Haloferax volcanii sufS2 probable cysteine desulfurase [HVO_A0635]

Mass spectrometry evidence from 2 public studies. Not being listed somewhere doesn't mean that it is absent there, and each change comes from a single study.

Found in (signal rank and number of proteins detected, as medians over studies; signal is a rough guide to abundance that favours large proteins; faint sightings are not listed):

- cultured cells — #620 of 2200 (1 study)

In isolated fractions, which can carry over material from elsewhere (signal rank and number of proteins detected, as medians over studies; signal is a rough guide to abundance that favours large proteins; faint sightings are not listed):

- cultured cells, soluble fraction — #290 of 2200 (1 study)
- cultured cells, membranes — #520 of 2200 (1 study)